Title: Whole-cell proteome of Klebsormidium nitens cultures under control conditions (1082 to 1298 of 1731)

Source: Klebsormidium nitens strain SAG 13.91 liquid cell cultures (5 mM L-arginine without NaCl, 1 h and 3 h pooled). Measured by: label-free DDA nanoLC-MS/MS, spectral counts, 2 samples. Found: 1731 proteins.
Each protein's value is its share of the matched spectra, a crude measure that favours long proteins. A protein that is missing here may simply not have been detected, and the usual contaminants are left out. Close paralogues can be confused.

* Uncharacterized protein (KFL_001300160)	0.025%
* Uncharacterized protein (KFL_000630080)	0.025%
* Uncharacterized protein (KFL_000450150)	0.022%
* Uncharacterized protein (KFL_000180060)	0.022%
* NAD(P)-binding Rossmann-fold superfamily protein (KFL_000270500)	0.022%
* Malectin domain-containing protein (KFL_005760020)	0.022%
* Flagellar associated protein (KFL_000280470)	0.022%
* alanine--glyoxylate transaminase (KFL_001390310)	0.022%
* Glucosidase 2 subunit beta (KFL_001690030)	0.022%
* 4-hydroxy-3-methylbut-2-en-1-yl diphosphate synthase (KFL_002590110)	0.022%
* Pyrophosphate--fructose 6-phosphate 1-phosphotransferase subunit beta (PFP-BETA)	0.022%
* Uncharacterized protein (KFL_017120010)	0.022%
* Post-SET domain-containing protein (KFL_002970130)	0.022%
* Pirin domain-containing protein (KFL_002500070)	0.022%
* Uncharacterized protein (KFL_002410080)	0.022%
* Cleavage and polyadenylation specificity factor (KFL_003850030)	0.022%
* Putative DOG1 domain-containing protein (KFL_003990090)	0.022%
* Beta-mannosidase B (KFL_003460110)	0.022%
* Chloroplast inner envelope translocon (KFL_003590050)	0.022%
* ATP-dependent Clp protease proteolytic subunit (KFL_004510040)	0.022%
* Small nuclear ribonucleoprotein G (KFL_002280010)	0.022%
* non-reducing end alpha-L-arabinofuranosidase (KFL_003800030)	0.022%
* Polyphosphate kinase-2-related domain-containing protein (KFL_004070120)	0.022%
* RNA-binding protein Musashi (KFL_005910060)	0.022%
* AB hydrolase-1 domain-containing protein (KFL_001610060)	0.022%
* Large ribosomal subunit protein bL9c (KFL_006030090)	0.022%
* Electron transfer flavoprotein subunit beta (KFL_012840010)	0.022%
* ACT domain-containing protein (KFL_007340070)	0.022%
* 4-hydroxy-tetrahydrodipicolinate synthase (KFL_001140070)	0.022%
* 60S ribosomal protein L38 (KFL_004330040)	0.022%
* Asparagine synthetase [glutamine-hydrolyzing] (KFL_001660230)	0.022%
* arginine--tRNA ligase (KFL_000290070)	0.022%
* LRR-containing protein (KFL_000040630)	0.022%
* peptidylprolyl isomerase (KFL_000090760)	0.022%
* Histone H2A (KFL_001070200)	0.022%
* SH3 domain-containing protein (KFL_000440350)	0.022%
* Uncharacterized protein (KFL_000410010)	0.022%
* FAD/NAD(P)-binding oxidoreductase family protein (KFL_001640170)	0.022%
* asparagine--tRNA ligase (KFL_000040300)	0.022%
* Histone H1 (KFL_000230460)	0.022%
* Glyoxalase family protein (KFL_000060770)	0.022%
* VHS and GAT domain containing protein (KFL_000210090)	0.022%
* PEBP (Phosphatidylethanolamine-binding protein) family protein (KFL_001010090)	0.022%
* Large ribosomal subunit protein eL34 (KFL_005980060)	0.022%
* DUF1279 domain-containing protein (KFL_007680010)	0.022%
* Chaperonin 10 Kd subunit (KFL_003680130)	0.022%
* Small ribosomal subunit protein uS15c (KFL_000540310)	0.022%
* 60S ribosomal protein L36 (KFL_001100150)	0.022%
* Uncharacterized protein (KFL_000150220)	0.022%
* Uncharacterized protein (KFL_002170110)	0.022%
* Glycolipid transfer protein domain-containing protein (KFL_003410120)	0.022%
* Ureidoglycolate amidohydrolase (KFL_000220200)	0.022%
* ATP synthase subunit b, chloroplastic (atpF)	0.022%
* Photosystem I iron-sulfur center (psaCb)	0.022%
* Chloroplast ribosomal protein L3 (KFL_001880090)	0.022%
* phenylalanine--tRNA ligase (KFL_004580020)	0.022%
* Transmembrane protein (KFL_004130080)	0.022%
* SAP domain-containing protein (KFL_001640220)	0.022%
* Polypyrimidine tract-binding protein (KFL_000230030)	0.022%
* PsbP family protein (KFL_002600010)	0.022%
* Cytochrome P450 family 51 sterol 14-demethylase (KFL_000900230)	0.022%
* Metal-dependent protein hydrolase (KFL_000290280)	0.022%
* RRM domain-containing protein (KFL_001020260)	0.022%
* valine--tRNA ligase (KFL_001060070)	0.022%
* NADH dehydrogenase subunit 7 (nad7)	0.022%
* 60s ribosomal protein L31 (KFL_000060140)	0.022%
* Vesicle coat complex COPII (KFL_000830020)	0.022%
* Uncharacterized protein (KFL_000010120)	0.022%
* Methionine S-methyltransferase (KFL_000760200)	0.022%
* Uncharacterized protein (KFL_000780130)	0.022%
* Zeaxanthin epoxidase (KFL_000210010)	0.022%
* 60S ribosomal protein L35A (KFL_001480220)	0.022%
* Peptide-methionine (R)-S-oxide reductase (KFL_000910240)	0.022%
* 26S proteasome regulatory complex ATPase RPT1 (KFL_000430180)	0.022%
* Red chlorophyll catabolite reductase (KFL_000330270)	0.022%
* Glucose-6-phosphate 1-dehydrogenase (KFL_002290110)	0.022%
* Proteasome regulatory complex ATPase (KFL_000200400)	0.022%
* Uncharacterized protein (KFL_009090030)	0.022%
* Uncharacterized protein (KFL_004130020)	0.022%
* Probable acetate kinase (KFL_005720010)	0.022%
* LysM domain containing protein (KFL_008690010)	0.022%
* acetyl-CoA C-acyltransferase (KFL_006660020)	0.022%
* Small ribosomal subunit protein uS3c (KFL_006310060)	0.022%
* NAD(P)-binding Rossmann-fold superfamily protein (KFL_003950150)	0.022%
* Bestrophin homolog (KFL_004690040)	0.022%
* Uncharacterized protein (KFL_005790120)	0.022%
* Uncharacterized protein (KFL_008650040)	0.022%
* Lupus La protein (KFL_000030530)	0.022%
* Alkenal reductase (KFL_004050090)	0.022%
* Alpha/beta-Hydrolases superfamily protein (KFL_001440020)	0.022%
* Uncharacterized protein (KFL_000790060)	0.022%
* GUN4-like domain-containing protein (KFL_004160040)	0.022%
* Uncharacterized protein (KFL_004590030)	0.022%
* Sac domain-containing Phosphoinositide Phosphatase (KFL_004650100)	0.022%
* Inositol polyphosphate multikinase (KFL_001460190)	0.022%
* D-threo-aldose 1-dehydrogenase (KFL_000810160)	0.022%
* Guanine nucleotide exchange family protein (KFL_001740120)	0.022%
* NAD(P)-binding Rossmann-fold superfamily protein (KFL_002310180)	0.022%
* Rab family GTPase (KFL_002320050)	0.022%
* NAD(P)-linked oxidoreductase superfamily protein (KFL_000020440)	0.022%
* Protein kinase-like superfamily protein (KFL_003220090)	0.022%
* Organic hydroperoxide resistance protein (KFL_000910010)	0.022%
* Predicted glutamine synthetase (KFL_003800100)	0.022%
* Phosphoinositide phospholipase C (KFL_000630020)	0.022%
* Plasma membrane ATPase (KFL_001070030)	0.022%
* 26S proteasome AAA-ATPase subunit (KFL_000020420)	0.022%
* Uncharacterized protein (KFL_001570230)	0.019%, detected in 1 of 2
* Germin-like protein (KFL_000030410)	0.019%, detected in 1 of 2
* Alpha/beta hydrolase fold-5 domain-containing protein (KFL_002930060)	0.019%
* Uncharacterized protein (KFL_002180020)	0.019%
* Prefoldin subunit 6 (KFL_004240020)	0.019%
* Prolyl endopeptidase (KFL_001260100)	0.019%
* Nascent polypeptide-associated complex subunit alpha-like UBA domain-containing protein (KFL_000310290)	0.019%
* Nucleosome assembly factor (KFL_000370400)	0.019%
* Large ribosomal subunit protein uL22c (rpl22)	0.019%
* Cyclophilin-like peptidyl-prolyl cis-trans isomerase family protein (KFL_000050040)	0.019%
* Splicing factor (KFL_000270120)	0.019%
* aspartate carbamoyltransferase (KFL_001240110)	0.019%
* UVR domain-containing protein (KFL_000320200)	0.019%
* L-ascorbate peroxidase (KFL_000390080)	0.019%
* Negatively light-regulated protein (KFL_000450040)	0.019%
* eIF-4F 25 kDa subunit (KFL_000810310)	0.019%
* Lipoyl-binding domain-containing protein (KFL_000440160)	0.019%
* Small ribosomal subunit protein uS11c (rps11)	0.019%
* 3'(2'),5'-bisphosphate nucleotidase (KFL_000960240)	0.019%
* Aldehyde oxidase (KFL_000750080)	0.019%
* Uncharacterized protein (KFL_002620020)	0.019%
* Phosphoglycerate mutase family protein (KFL_003220100)	0.019%
* Enoyl-CoA hydratase (KFL_004410050)	0.019%
* Acetohydroxyacid synthase (KFL_008910040)	0.019%
* Photosystem II 10 kDa polypeptide, chloroplastic (KFL_000980060)	0.019%
* DnaJ heat shock family protein (KFL_007010050)	0.019%
* Uncharacterized protein (KFL_001340060)	0.019%
* Enoyl-[acyl-carrier-protein] reductase, mitochondrial (KFL_003530100)	0.019%
* CYTH domain-containing protein (KFL_000170450)	0.019%
* Ubiquitin carboxyl-terminal hydrolase (KFL_000500440)	0.019%
* 3-hydroxyacyl-[acyl-carrier-protein] dehydratase (KFL_000740310)	0.019%
* Pseudouridine synthase family protein (KFL_000430130)	0.019%
* Carbohydrate binding module family 25 domain-containing protein (KFL_004700040)	0.019%
* Aldo keto reductase (KFL_000090740)	0.019%
* Thioredoxin domain-containing protein 5 (KFL_004100050)	0.019%
* Small nuclear ribonucleoprotein Sm D1 (KFL_000160360)	0.019%
* 40S ribosomal protein S27 (KFL_000690120)	0.019%
* Chloroplast ribosomal protein S10 precurcer (KFL_001240260)	0.019%
* acylphosphatase (KFL_000020710)	0.019%
* ATP-dependent Clp protease proteolytic subunit (clpP)	0.019%
* Cysteine proteinase inhibitor (KFL_003330060)	0.019%
* Thioredoxin domain-containing protein (KFL_002790060)	0.019%
* PHD Zn-finger protein (KFL_003780120)	0.019%
* Cyclic phosphodiesterase (KFL_005480010)	0.019%
* Short-chain dehydrogenase reductase SDR (KFL_000280500)	0.019%
* T-complex protein 1 subunit alpha (KFL_000060550)	0.019%
* Flourescent in blue light protein (KFL_003020140)	0.019%
* Large ribosomal subunit protein bL21c (rpl21b)	0.019%
* Small ribosomal subunit protein uS2c (rps2)	0.019%
* Light-independent protochlorophyllide reductase iron-sulfur ATP-binding protein (chlLa)	0.019%
* H(+)-transporting two-sector ATPase (atp8)	0.019%
* ATP binding cassette subfamily B (KFL_000080360)	0.019%
* Uroporphyrinogen decarboxylase (KFL_000250070)	0.019%
* FAD-binding FR-type domain-containing protein (KFL_001330170)	0.019%
* Uncharacterized protein (KFL_001010020)	0.019%
* LEM domain-containing protein (KFL_002080080)	0.019%
* ATP-dependent (S)-NAD(P)H-hydrate dehydratase (KFL_005400010)	0.019%
* Similar to Autophagy protein 16 (KFL_006620040)	0.019%
* Thioredoxin domain-containing protein (KFL_001600130)	0.019%
* Uncharacterized protein (KFL_006310090)	0.019%
* CCT-beta (KFL_006180060)	0.019%
* Eukaryotic translation initiation factor eIF-2 beta subunit (KFL_004340020)	0.019%
* RNA binding domain protein (KFL_001500170)	0.019%
* Uncharacterized protein (KFL_003860030)	0.019%
* Uncharacterized protein (KFL_002870180)	0.019%
* Mitochondrial phosphate carrier protein (KFL_004020080)	0.019%
* ATP-grasp domain-containing protein (KFL_001070050)	0.019%
* Putaive Pre-mRNA-processing-splicing factor (KFL_004610140)	0.019%
* Splicing factor U2AF 35 kDa subunit (KFL_003720130)	0.019%
* Kelch repeat superfamily protein (KFL_004120150)	0.019%
* MHD2 domain-containing protein (KFL_005920060)	0.019%
* Ca2+-binding actin-bundling protein (KFL_002310040)	0.019%
* Peptidase s51 domain protein (KFL_002990100)	0.019%
* Calcium-dependent lipid-binding protein (KFL_006640030)	0.019%
* FAD-binding PCMH-type domain-containing protein (KFL_003280060)	0.019%
* RNA-binding protein Nova-1 (KFL_001620020)	0.019%
* Rab family GTPase (KFL_002460010)	0.019%
* Peptidyl-prolyl cis-trans isomerase (KFL_001040320)	0.019%
* Dolichyl-diphosphooligosaccharide--protein glycosyltransferase 48 kDa subunit (KFL_000830250)	0.019%
* T-complex protein 1 subunit gamma (KFL_005070020)	0.019%
* NAD(P)H-quinone oxidoreductase subunit M, chloroplastic (KFL_000530440)	0.019%
* T-complex protein 1 subunit epsilon (KFL_001060170)	0.019%
* Sec23 protein transport family protein (KFL_000830010)	0.019%
* Uncharacterized protein (KFL_006330040)	0.019%
* Serine/threonine phosphatases family 2C catalytic domain containing protein (KFL_000480490)	0.019%
* Zinc finger-homeodomain protein (KFL_011060010)	0.019%
* Vacuolar protein sorting-associated protein (KFL_006870080)	0.019%
* Clathrin light chain (KFL_005010040)	0.019%
* Ribonuclease T2 family protein (KFL_000640130)	0.019%
* Haloacid dehalogenase-like hydrolase superfamily protein (KFL_000060050)	0.019%
* Ras-related GTP-binding protein (KFL_004750040)	0.019%
* Ribosome biogenesis protein (KFL_002910060)	0.019%
* Uncharacterized protein (KFL_000970080)	0.019%
* Uncharacterized protein (KFL_000840250)	0.019%
* glucose-6-phosphate 1-epimerase (KFL_006990040)	0.019%
* SecY protein transport family protein (KFL_000450050)	0.019%
* Uncharacterized protein (KFL_005910055)	0.019%
* Protein TIC 20 (KFL_005920050)	0.019%
* LysM domain containing protein (KFL_000170500)	0.019%
* Thioredoxin domain-containing protein (KFL_000490170)	0.019%
* Uncharacterized protein (KFL_007200030)	0.019%
* Uncharacterized protein (KFL_000010180)	0.019%
* Vesicle transport protein (KFL_000710280)	0.019%
* ENTH/VHS family protein (KFL_000080500)	0.019%
* Uncharacterized protein (KFL_005180060)	0.019%
* DNA damage-binding protein 1 (KFL_000320350)	0.019%
* Sucrose phosphorylase (KFL_000630110)	0.019%
* Uncharacterized protein (KFL_005670040)	0.019%
* ADP-ribosylation factor GTPase-activating protein (KFL_000850220)	0.019%
* Rhodanese domain-containing protein (KFL_001910040)	0.019%
* phosphoribosylaminoimidazolesuccinocarboxamide synthase (KFL_003980050)	0.019%